**Danio rerio cdv3, Protein CDV3 homolog**

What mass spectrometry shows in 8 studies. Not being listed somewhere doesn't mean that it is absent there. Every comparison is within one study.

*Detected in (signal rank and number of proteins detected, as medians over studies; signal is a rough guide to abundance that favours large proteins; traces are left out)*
• PAC2 cells; #650 of 6400 (1 study)
• liver; #670 of 5200 (1 study)
• brain; #380 of 800 (1 study)
• embryo; #1300 of 5700 (2 studies, 1000 to 1500)
• larval trunk; #1400 of 5700 (1 study)
• atrium; #2000 of 5300 (1 study)
• ventricle; #2100 of 5000 (1 study)
• larva; #2600 of 6000 (1 study)